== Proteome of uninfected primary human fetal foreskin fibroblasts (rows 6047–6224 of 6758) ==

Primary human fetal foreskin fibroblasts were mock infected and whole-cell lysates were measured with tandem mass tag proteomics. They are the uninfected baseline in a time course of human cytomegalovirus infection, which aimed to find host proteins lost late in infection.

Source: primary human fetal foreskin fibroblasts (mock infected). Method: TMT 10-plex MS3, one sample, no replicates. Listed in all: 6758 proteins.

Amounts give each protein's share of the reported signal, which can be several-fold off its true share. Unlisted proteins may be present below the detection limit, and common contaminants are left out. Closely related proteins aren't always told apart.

{"Rank": 6047, "Gene name": "CST3", "Name": "Cystatin-C", "Amount (ppm)": 9.9}
{"Rank": 6048, "Gene name": "ZFP36L2", "Name": "mRNA decay activator protein ZFP36L2", "Amount (ppm)": 9.9}
{"Rank": 6049, "Gene name": "SEZ6L2", "Name": "Seizure 6-like protein 2", "Amount (ppm)": 9.9}
{"Rank": 6050, "Gene name": "STC1", "Name": "Stanniocalcin-1", "Amount (ppm)": 9.9}
{"Rank": 6051, "Gene name": "SPICE1", "Name": "Spindle and centriole-associated protein 1", "Amount (ppm)": 9.9}
{"Rank": 6052, "Gene name": "SSBP3", "Name": "Single-stranded DNA-binding protein 3", "Amount (ppm)": 9.9}
{"Rank": 6053, "Gene name": "RFLNB", "Name": "Refilin-B", "Amount (ppm)": 9.9}
{"Rank": 6054, "Gene name": "LZTS1", "Name": "Leucine zipper putative tumor suppressor 1", "Amount (ppm)": 9.9}
{"Rank": 6055, "Gene name": "PTBP2", "Name": "Polypyrimidine tract-binding protein 2", "Amount (ppm)": 9.8}
{"Rank": 6056, "Gene name": "CENPM", "Name": "Centromere protein M", "Amount (ppm)": 9.8}
{"Rank": 6057, "Gene name": "A8MVJ9", "Name": "Putative histone PARylation factor 1-like", "Amount (ppm)": 9.8}
{"Rank": 6058, "Gene name": "VPS52", "Name": "Vacuolar protein sorting-associated protein 52 homolog", "Amount (ppm)": 9.8}
{"Rank": 6059, "Gene name": "MTA3", "Name": "Metastasis-associated protein MTA3", "Amount (ppm)": 9.8}
{"Rank": 6060, "Gene name": "ISCA2", "Name": "Iron-sulfur cluster assembly 2 homolog, mitochondrial", "Amount (ppm)": 9.8}
{"Rank": 6061, "Gene name": "MIGA1", "Name": "Mitoguardin 1", "Amount (ppm)": 9.8}
{"Rank": 6062, "Gene name": "POLR2M", "Name": "DNA-directed RNA polymerase II subunit GRINL1A", "Amount (ppm)": 9.8}
{"Rank": 6063, "Gene name": "ADAMTS12", "Name": "A disintegrin and metalloproteinase with thrombospondin motifs 12", "Amount (ppm)": 9.8}
{"Rank": 6064, "Gene name": "RDH10", "Name": "Retinol dehydrogenase 10", "Amount (ppm)": 9.7}
{"Rank": 6065, "Gene name": "MEX3D", "Name": "RNA-binding protein MEX3D", "Amount (ppm)": 9.7}
{"Rank": 6066, "Gene name": "LDLRAP1", "Name": "Low density lipoprotein receptor adapter protein 1", "Amount (ppm)": 9.7}
{"Rank": 6067, "Gene name": "SPPL2A", "Name": "Signal peptide peptidase-like 2A", "Amount (ppm)": 9.7}
{"Rank": 6068, "Gene name": "VKORC1L1", "Name": "Vitamin K epoxide reductase complex subunit 1-like protein 1", "Amount (ppm)": 9.7}
{"Rank": 6069, "Gene name": "UBL7", "Name": "Ubiquitin-like protein 7", "Amount (ppm)": 9.7}
{"Rank": 6070, "Gene name": "TAF12", "Name": "Transcription initiation factor TFIID subunit 12", "Amount (ppm)": 9.7}
{"Rank": 6071, "Gene name": "NACAD", "Name": "NAC-alpha domain-containing protein 1", "Amount (ppm)": 9.6}
{"Rank": 6072, "Gene name": "PHF10", "Name": "PHD finger protein 10", "Amount (ppm)": 9.6}
{"Rank": 6073, "Gene name": "SYTL4", "Name": "Synaptotagmin-like protein 4", "Amount (ppm)": 9.6}
{"Rank": 6074, "Gene name": "RAB40C", "Name": "Ras-related protein Rab-40C", "Amount (ppm)": 9.6}
{"Rank": 6075, "Gene name": "EPHA5", "Name": "Ephrin type-A receptor 5", "Amount (ppm)": 9.6}
{"Rank": 6076, "Gene name": "PIGX", "Name": "GPI alpha-1,4-mannosyltransferase I, stabilizing subunit", "Amount (ppm)": 9.6}
{"Rank": 6077, "Gene name": "GSKIP", "Name": "GSK3B-interacting protein", "Amount (ppm)": 9.6}
{"Rank": 6078, "Gene name": "C3orf33", "Name": "Protein C3orf33", "Amount (ppm)": 9.6}
{"Rank": 6079, "Gene name": "GPBP1", "Name": "Vasculin", "Amount (ppm)": 9.6}
{"Rank": 6080, "Gene name": "TRAPPC1", "Name": "Trafficking protein particle complex subunit 1", "Amount (ppm)": 9.5}
{"Rank": 6081, "Gene name": "PAAT", "Name": "ATPase PAAT", "Amount (ppm)": 9.5}
{"Rank": 6082, "Gene name": "CHSY3", "Name": "Chondroitin sulfate synthase 3", "Amount (ppm)": 9.5}
{"Rank": 6083, "Gene name": "ASXL2", "Name": "Putative Polycomb group protein ASXL2", "Amount (ppm)": 9.5}
{"Rank": 6084, "Gene name": "ERMP1", "Name": "Endoplasmic reticulum metallopeptidase 1", "Amount (ppm)": 9.5}
{"Rank": 6085, "Gene name": "CCNYL1", "Name": "Cyclin-Y-like protein 1", "Amount (ppm)": 9.5}
{"Rank": 6086, "Gene name": "FNIP1", "Name": "Folliculin-interacting protein 1", "Amount (ppm)": 9.5}
{"Rank": 6087, "Gene name": "CA13", "Name": "Carbonic anhydrase 13", "Amount (ppm)": 9.5}
{"Rank": 6088, "Gene name": "WIPI1", "Name": "WD repeat domain phosphoinositide-interacting protein 1", "Amount (ppm)": 9.5}
{"Rank": 6089, "Gene name": "GDAP1", "Name": "Ganglioside-induced differentiation-associated protein 1", "Amount (ppm)": 9.5}
{"Rank": 6090, "Gene name": "NOP10", "Name": "H/ACA ribonucleoprotein complex subunit 3", "Amount (ppm)": 9.5}
{"Rank": 6091, "Gene name": "FBXL2", "Name": "F-box/LRR-repeat protein 2", "Amount (ppm)": 9.4}
{"Rank": 6092, "Gene name": "ENTPD6", "Name": "Ectonucleoside triphosphate diphosphohydrolase 6", "Amount (ppm)": 9.4}
{"Rank": 6093, "Gene name": "GIGYF1", "Name": "GRB10-interacting GYF protein 1", "Amount (ppm)": 9.4}
{"Rank": 6094, "Gene name": "GTPBP8", "Name": "GTP-binding protein 8", "Amount (ppm)": 9.4}
{"Rank": 6095, "Gene name": "CCDC91", "Name": "Coiled-coil domain-containing protein 91", "Amount (ppm)": 9.4}
{"Rank": 6096, "Gene name": "COX7A2", "Name": "Cytochrome c oxidase subunit 7A2, mitochondrial", "Amount (ppm)": 9.4}
{"Rank": 6097, "Gene name": "LCOR", "Name": "Ligand-dependent corepressor", "Amount (ppm)": 9.4}
{"Rank": 6098, "Gene name": "IVNS1ABP", "Name": "Influenza virus NS1A-binding protein", "Amount (ppm)": 9.4}
{"Rank": 6099, "Gene name": "KIF7", "Name": "Kinesin-like protein KIF7", "Amount (ppm)": 9.4}
{"Rank": 6100, "Gene name": "OLFM2", "Name": "Noelin-2", "Amount (ppm)": 9.4}
{"Rank": 6101, "Gene name": "NIPSNAP3B", "Name": "Protein NipSnap homolog 3B", "Amount (ppm)": 9.3}
{"Rank": 6102, "Gene name": "ZDHHC3", "Name": "Palmitoyltransferase ZDHHC3", "Amount (ppm)": 9.3}
{"Rank": 6103, "Gene name": "PLEKHH3", "Name": "Pleckstrin homology domain-containing family H member 3", "Amount (ppm)": 9.3}
{"Rank": 6104, "Gene name": "SLC35F6", "Name": "Solute carrier family 35 member F6", "Amount (ppm)": 9.3}
{"Rank": 6105, "Gene name": "VMA22", "Name": "Vacuolar ATPase assembly protein VMA22", "Amount (ppm)": 9.3}
{"Rank": 6106, "Gene name": "C19orf25", "Name": "UPF0449 protein C19orf25", "Amount (ppm)": 9.3}
{"Rank": 6107, "Gene name": "PTP4A2", "Name": "Protein tyrosine phosphatase type IVA 2", "Amount (ppm)": 9.3}
{"Rank": 6108, "Gene name": "MGA", "Name": "MAX gene-associated protein", "Amount (ppm)": 9.3}
{"Rank": 6109, "Gene name": "NAF1", "Name": "H/ACA ribonucleoprotein complex non-core subunit NAF1", "Amount (ppm)": 9.2}
{"Rank": 6110, "Gene name": "PDE6D", "Name": "Retinal rod rhodopsin-sensitive cGMP 3',5'-cyclic phosphodiesterase subunit delta", "Amount (ppm)": 9.2}
{"Rank": 6111, "Gene name": "SLC31A1", "Name": "High affinity copper uptake protein 1", "Amount (ppm)": 9.2}
{"Rank": 6112, "Gene name": "HECA", "Name": "Headcase protein homolog", "Amount (ppm)": 9.2}
{"Rank": 6113, "Gene name": "DENND4A", "Name": "C-myc promoter-binding protein", "Amount (ppm)": 9.2}
{"Rank": 6114, "Gene name": "POLD4", "Name": "DNA polymerase delta subunit 4", "Amount (ppm)": 9.2}
{"Rank": 6115, "Gene name": "CMC2", "Name": "COX assembly mitochondrial protein 2 homolog", "Amount (ppm)": 9.2}
{"Rank": 6116, "Gene name": "CYBRD1", "Name": "Plasma membrane ascorbate-dependent reductase CYBRD1", "Amount (ppm)": 9.2}
{"Rank": 6117, "Gene name": "JMY", "Name": "Junction-mediating and -regulatory protein", "Amount (ppm)": 9.2}
{"Rank": 6118, "Gene name": "NIN", "Name": "Ninein", "Amount (ppm)": 9.2}
{"Rank": 6119, "Gene name": "MYADM", "Name": "Myeloid-associated differentiation marker", "Amount (ppm)": 9.2}
{"Rank": 6120, "Gene name": "ECD", "Name": "Protein ecdysoneless homolog", "Amount (ppm)": 9.2}
{"Rank": 6121, "Gene name": "DSTYK", "Name": "Dual serine/threonine and tyrosine protein kinase", "Amount (ppm)": 9.2}
{"Rank": 6122, "Gene name": "BRPF3", "Name": "Bromodomain and PHD finger-containing protein 3", "Amount (ppm)": 9.2}
{"Rank": 6123, "Gene name": "MLLT3", "Name": "Protein AF-9", "Amount (ppm)": 9.2}
{"Rank": 6124, "Gene name": "EHMT2", "Name": "Histone-lysine N-methyltransferase EHMT2", "Amount (ppm)": 9.2}
{"Rank": 6125, "Gene name": "NDE1", "Name": "Nuclear distribution protein nudE homolog 1", "Amount (ppm)": 9.1}
{"Rank": 6126, "Gene name": "PRPF40B", "Name": "Pre-mRNA-processing factor 40 homolog B", "Amount (ppm)": 9.1}
{"Rank": 6127, "Gene name": "RAD9A", "Name": "Cell cycle checkpoint control protein RAD9A", "Amount (ppm)": 9.1}
{"Rank": 6128, "Gene name": "RAPGEF1", "Name": "Rap guanine nucleotide exchange factor 1", "Amount (ppm)": 9.1}
{"Rank": 6129, "Gene name": "WASHC2C", "Name": "WASH complex subunit 2C", "Amount (ppm)": 9.1}
{"Rank": 6130, "Gene name": "HPS5", "Name": "BLOC-2 complex member HPS5", "Amount (ppm)": 9.1}
{"Rank": 6131, "Gene name": "ELOVL1", "Name": "Very long chain fatty acid elongase 1", "Amount (ppm)": 9.1}
{"Rank": 6132, "Gene name": "FBXO45", "Name": "F-box/SPRY domain-containing protein 1", "Amount (ppm)": 9.1}
{"Rank": 6133, "Gene name": "TOMM22", "Name": "Mitochondrial import receptor subunit TOM22 homolog", "Amount (ppm)": 9.1}
{"Rank": 6134, "Gene name": "MTMR12", "Name": "Myotubularin-related protein 12", "Amount (ppm)": 9.1}
{"Rank": 6135, "Gene name": "RANBP10", "Name": "Ran-binding protein 10", "Amount (ppm)": 9}
{"Rank": 6136, "Gene name": "PEX13", "Name": "Peroxisomal membrane protein PEX13", "Amount (ppm)": 9}
{"Rank": 6137, "Gene name": "C5orf22", "Name": "UPF0489 protein C5orf22", "Amount (ppm)": 9}
{"Rank": 6138, "Gene name": "IDS", "Name": "Iduronate 2-sulfatase", "Amount (ppm)": 9}
{"Rank": 6139, "Gene name": "ARHGAP23", "Name": "Rho GTPase-activating protein 23", "Amount (ppm)": 9}
{"Rank": 6140, "Gene name": "VMA12", "Name": "Vacuolar ATPase assembly protein VMA12", "Amount (ppm)": 9}
{"Rank": 6141, "Gene name": "NFIX", "Name": "Nuclear factor 1 X-type", "Amount (ppm)": 9}
{"Rank": 6142, "Gene name": "TMX4", "Name": "Thioredoxin-related transmembrane protein 4", "Amount (ppm)": 9}
{"Rank": 6143, "Gene name": "TNFAIP1", "Name": "BTB/POZ domain-containing adapter for CUL3-mediated RhoA degradation protein 2", "Amount (ppm)": 8.9}
{"Rank": 6144, "Gene name": "RLIM", "Name": "E3 ubiquitin-protein ligase RLIM", "Amount (ppm)": 8.9}
{"Rank": 6145, "Gene name": "DPAGT1", "Name": "UDP-N-acetylglucosamine--dolichyl-phosphate N-acetylglucosaminephosphotransferase", "Amount (ppm)": 8.9}
{"Rank": 6146, "Gene name": "POLR2I", "Name": "DNA-directed RNA polymerase II subunit RPB9", "Amount (ppm)": 8.9}
{"Rank": 6147, "Gene name": "ELP4", "Name": "Elongator complex protein 4", "Amount (ppm)": 8.9}
{"Rank": 6148, "Gene name": "SLC25A40", "Name": "Mitochondrial glutathione transporter SLC25A40", "Amount (ppm)": 8.9}
{"Rank": 6149, "Gene name": "GPR180", "Name": "Integral membrane protein GPR180", "Amount (ppm)": 8.9}
{"Rank": 6150, "Gene name": "NFKBIL1", "Name": "NF-kappa-B inhibitor-like protein 1", "Amount (ppm)": 8.9}
{"Rank": 6151, "Gene name": "PPP3CC", "Name": "Serine/threonine-protein phosphatase 2B catalytic subunit gamma isoform", "Amount (ppm)": 8.9}
{"Rank": 6152, "Gene name": "ACSL5", "Name": "Long-chain-fatty-acid--CoA ligase 5", "Amount (ppm)": 8.8}
{"Rank": 6153, "Gene name": "LYST", "Name": "Lysosomal-trafficking regulator", "Amount (ppm)": 8.8}
{"Rank": 6154, "Gene name": "SUGCT", "Name": "Succinyl-CoA:glutarate CoA-transferase", "Amount (ppm)": 8.8}
{"Rank": 6155, "Gene name": "VPS37C", "Name": "Vacuolar protein sorting-associated protein 37C", "Amount (ppm)": 8.8}
{"Rank": 6156, "Gene name": "KCTD5", "Name": "BTB/POZ domain-containing protein KCTD5", "Amount (ppm)": 8.8}
{"Rank": 6157, "Gene name": "PCIF1", "Name": "mRNA (2'-O-methyladenosine-N(6)-)-methyltransferase", "Amount (ppm)": 8.8}
{"Rank": 6158, "Gene name": "CHIC2", "Name": "Cysteine-rich hydrophobic domain-containing protein 2", "Amount (ppm)": 8.8}
{"Rank": 6159, "Gene name": "BBS9", "Name": "Protein PTHB1", "Amount (ppm)": 8.7}
{"Rank": 6160, "Gene name": "LIN52", "Name": "Protein lin-52 homolog", "Amount (ppm)": 8.7}
{"Rank": 6161, "Gene name": "TMEM62", "Name": "Transmembrane protein 62", "Amount (ppm)": 8.7}
{"Rank": 6162, "Gene name": "ECHDC3", "Name": "Enoyl-CoA hydratase domain-containing protein 3, mitochondrial", "Amount (ppm)": 8.7}
{"Rank": 6163, "Gene name": "SEMA3A", "Name": "Semaphorin-3A", "Amount (ppm)": 8.7}
{"Rank": 6164, "Gene name": "FCF1", "Name": "rRNA-processing protein FCF1 homolog", "Amount (ppm)": 8.7}
{"Rank": 6165, "Gene name": "ACTR6", "Name": "Actin-related protein 6", "Amount (ppm)": 8.7}
{"Rank": 6166, "Gene name": "DYNC2I1", "Name": "Cytoplasmic dynein 2 intermediate chain 1", "Amount (ppm)": 8.6}
{"Rank": 6167, "Gene name": "TIMM10B", "Name": "Mitochondrial import inner membrane translocase subunit Tim10 B", "Amount (ppm)": 8.6}
{"Rank": 6168, "Gene name": "DHRS3", "Name": "Short-chain dehydrogenase/reductase 3", "Amount (ppm)": 8.6}
{"Rank": 6169, "Gene name": "ABL1", "Name": "Tyrosine-protein kinase ABL1", "Amount (ppm)": 8.6}
{"Rank": 6170, "Gene name": "MAGI3", "Name": "Membrane-associated guanylate kinase, WW and PDZ domain-containing protein 3", "Amount (ppm)": 8.6}
{"Rank": 6171, "Gene name": "MRPS21", "Name": "Small ribosomal subunit protein bS21m", "Amount (ppm)": 8.6}
{"Rank": 6172, "Gene name": "NOL4L", "Name": "Nucleolar protein 4-like", "Amount (ppm)": 8.6}
{"Rank": 6173, "Gene name": "NFATC2IP", "Name": "NFATC2-interacting protein", "Amount (ppm)": 8.6}
{"Rank": 6174, "Gene name": "ADNP2", "Name": "Activity-dependent neuroprotector homeobox protein 2", "Amount (ppm)": 8.6}
{"Rank": 6175, "Gene name": "STXBP4", "Name": "Syntaxin-binding protein 4", "Amount (ppm)": 8.6}
{"Rank": 6176, "Gene name": "BMPR2", "Name": "Bone morphogenetic protein receptor type-2", "Amount (ppm)": 8.6}
{"Rank": 6177, "Gene name": "MFSD6", "Name": "Major facilitator superfamily domain-containing protein 6", "Amount (ppm)": 8.6}
{"Rank": 6178, "Gene name": "UBAC2", "Name": "Ubiquitin-associated domain-containing protein 2", "Amount (ppm)": 8.5}
{"Rank": 6179, "Gene name": "EAF1", "Name": "ELL-associated factor 1", "Amount (ppm)": 8.5}
{"Rank": 6180, "Gene name": "VEZF1", "Name": "Vascular endothelial zinc finger 1", "Amount (ppm)": 8.5}
{"Rank": 6181, "Gene name": "TRERF1", "Name": "Transcriptional-regulating factor 1", "Amount (ppm)": 8.5}
{"Rank": 6182, "Gene name": "CLNS1A", "Name": "Methylosome subunit pICln", "Amount (ppm)": 8.5}
{"Rank": 6183, "Gene name": "NSMAF", "Name": "Protein FAN", "Amount (ppm)": 8.5}
{"Rank": 6184, "Gene name": "ERCC6L", "Name": "DNA excision repair protein ERCC-6-like", "Amount (ppm)": 8.5}
{"Rank": 6185, "Gene name": "NME6", "Name": "Nucleoside diphosphate kinase 6", "Amount (ppm)": 8.4}
{"Rank": 6186, "Gene name": "KRIT1", "Name": "Krev interaction trapped protein 1", "Amount (ppm)": 8.4}
{"Rank": 6187, "Gene name": "STARD3", "Name": "StAR-related lipid transfer protein 3", "Amount (ppm)": 8.4}
{"Rank": 6188, "Gene name": "AFF1", "Name": "AF4/FMR2 family member 1", "Amount (ppm)": 8.4}
{"Rank": 6189, "Gene name": "TOMM6", "Name": "Mitochondrial import receptor subunit TOM6 homolog", "Amount (ppm)": 8.4}
{"Rank": 6190, "Gene name": "KRAS", "Name": "GTPase KRas", "Amount (ppm)": 8.4}
{"Rank": 6191, "Gene name": "FBXO3", "Name": "F-box only protein 3", "Amount (ppm)": 8.4}
{"Rank": 6192, "Gene name": "MDK", "Name": "Midkine", "Amount (ppm)": 8.4}
{"Rank": 6193, "Gene name": "RIOX1", "Name": "Ribosomal oxygenase 1", "Amount (ppm)": 8.4}
{"Rank": 6194, "Gene name": "RSRC1", "Name": "Serine/Arginine-related protein 53", "Amount (ppm)": 8.4}
{"Rank": 6195, "Gene name": "MFSD10", "Name": "Major facilitator superfamily domain-containing protein 10", "Amount (ppm)": 8.4}
{"Rank": 6196, "Gene name": "HSD17B7", "Name": "3-keto-steroid reductase/17-beta-hydroxysteroid dehydrogenase 7", "Amount (ppm)": 8.3}
{"Rank": 6197, "Gene name": "SYTL2", "Name": "Synaptotagmin-like protein 2", "Amount (ppm)": 8.3}
{"Rank": 6198, "Gene name": "ZNF384", "Name": "Zinc finger protein 384", "Amount (ppm)": 8.3}
{"Rank": 6199, "Gene name": "RPP21", "Name": "Ribonuclease P protein subunit p21", "Amount (ppm)": 8.3}
{"Rank": 6200, "Gene name": "MOCS2", "Name": "Molybdopterin synthase catalytic subunit", "Amount (ppm)": 8.2}
{"Rank": 6201, "Gene name": "EXT1", "Name": "Exostosin-1", "Amount (ppm)": 8.2}
{"Rank": 6202, "Gene name": "RUSC1", "Name": "AP-4 complex accessory subunit RUSC1", "Amount (ppm)": 8.2}
{"Rank": 6203, "Gene name": "ZNF407", "Name": "Zinc finger protein 407", "Amount (ppm)": 8.2}
{"Rank": 6204, "Gene name": "CDC42SE1", "Name": "CDC42 small effector protein 1", "Amount (ppm)": 8.1}
{"Rank": 6205, "Gene name": "NCDN", "Name": "Neurochondrin", "Amount (ppm)": 8.1}
{"Rank": 6206, "Gene name": "RPS6KB1", "Name": "Ribosomal protein S6 kinase beta-1", "Amount (ppm)": 8.1}
{"Rank": 6207, "Gene name": "RBM38", "Name": "RNA-binding protein 38", "Amount (ppm)": 8.1}
{"Rank": 6208, "Gene name": "FAM219B", "Name": "Protein FAM219B", "Amount (ppm)": 8.1}
{"Rank": 6209, "Gene name": "HYI", "Name": "Putative hydroxypyruvate isomerase", "Amount (ppm)": 8.1}
{"Rank": 6210, "Gene name": "POLR3F", "Name": "DNA-directed RNA polymerase III subunit RPC6", "Amount (ppm)": 8.1}
{"Rank": 6211, "Gene name": "ANKRD40", "Name": "Ankyrin repeat domain-containing protein 40", "Amount (ppm)": 8.1}
{"Rank": 6212, "Gene name": "COA5", "Name": "Cytochrome c oxidase assembly factor 5", "Amount (ppm)": 8.1}
{"Rank": 6213, "Gene name": "USP1", "Name": "Ubiquitin carboxyl-terminal hydrolase 1", "Amount (ppm)": 8}
{"Rank": 6214, "Gene name": "EXOSC4", "Name": "Exosome complex component RRP41", "Amount (ppm)": 8}
{"Rank": 6215, "Gene name": "FAM222B", "Name": "Protein FAM222B", "Amount (ppm)": 8}
{"Rank": 6216, "Gene name": "ZMAT3", "Name": "Zinc finger matrin-type protein 3", "Amount (ppm)": 8}
{"Rank": 6217, "Gene name": "OXSM", "Name": "3-oxoacyl-[acyl-carrier-protein] synthase, mitochondrial", "Amount (ppm)": 8}
{"Rank": 6218, "Gene name": "BMPR1A", "Name": "Bone morphogenetic protein receptor type-1A", "Amount (ppm)": 7.9}
{"Rank": 6219, "Gene name": "FAM234B", "Name": "Protein FAM234B", "Amount (ppm)": 7.9}
{"Rank": 6220, "Gene name": "TECPR2", "Name": "Tectonin beta-propeller repeat-containing protein 2", "Amount (ppm)": 7.9}
{"Rank": 6221, "Gene name": "DLC1", "Name": "Rho GTPase-activating protein 7", "Amount (ppm)": 7.9}
{"Rank": 6222, "Gene name": "ABCB6", "Name": "ATP-binding cassette sub-family B member 6", "Amount (ppm)": 7.9}
{"Rank": 6223, "Gene name": "ADAT1", "Name": "tRNA-specific adenosine deaminase 1", "Amount (ppm)": 7.9}
{"Rank": 6224, "Gene name": "PLSCR1", "Name": "Phospholipid scramblase 1", "Amount (ppm)": 7.8}